Title: Caenorhabditis elegans acox-3 (Acyl-coenzyme A oxidase acox-3) [Q20992]

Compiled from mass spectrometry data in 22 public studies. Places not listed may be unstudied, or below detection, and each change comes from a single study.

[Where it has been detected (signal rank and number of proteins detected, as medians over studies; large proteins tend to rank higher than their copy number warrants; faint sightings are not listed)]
- dauer larva: #900 of 3100 (1 study)
- young adult: #1400 of 5200 (2 studies, 1100 to 1800)
- larva: #1300 of 3300 (1 study)
- L4 larva: #2500 of 6000 (1 study)
- intestine: #1500 of 2200 (1 study)
- whole organism: #2300 of 4100 (6 studies, 1900 to 3300)
- whole body: #2700 of 5100 (7 studies, 700 to 3500)
- whole animal: #2900 of 5000 (3 studies, 2600 to 3300)

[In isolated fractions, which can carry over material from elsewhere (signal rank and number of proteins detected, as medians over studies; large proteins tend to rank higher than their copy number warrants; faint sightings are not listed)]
- L4 larva, mitochondria: #1200 of 5900 (1 study)

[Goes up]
- adult day 10 vs adult day 1 — single whole adult Caenorhabditis elegans worms — 1.8× (n=10)
- added Sip1 vs no added chaperone — insoluble fraction of lysate from non-synchronized hsp-17 deletion Caenorhabditis elegans heated at 37 °C — 2.8× (n=4)
- daf-2(e1370) vs wild type, both at day 15 of adulthood — whole adult C. elegans worms — 5.1× (n=4)
- adult day 12 vs adult day 2, both control RNAi — whole adult Caenorhabditis elegans worms fed E. coli HT115 — 1.9× (n=5)

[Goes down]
- L3 larvae (exiting dauer) vs dauer larvae — whole daf-2(e1370) mutant Caenorhabditis elegans larvae — 2.5× (n=3)
- day 15 vs day 1 of adulthood, wild type — whole adult C. elegans worms — 7.7× (n=4)
- 200 µg/mL silica nanoparticles vs water mock control — whole 4-day-old adult Caenorhabditis elegans EG1285 unc-47p::GFP GABAergic reporter worms — 1.9× (n=6)

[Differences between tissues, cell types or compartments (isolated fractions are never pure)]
- gonad vs intestine, single-worm tissue — Caenorhabditis elegans — quantified only in intestine, 1 worm (n=6)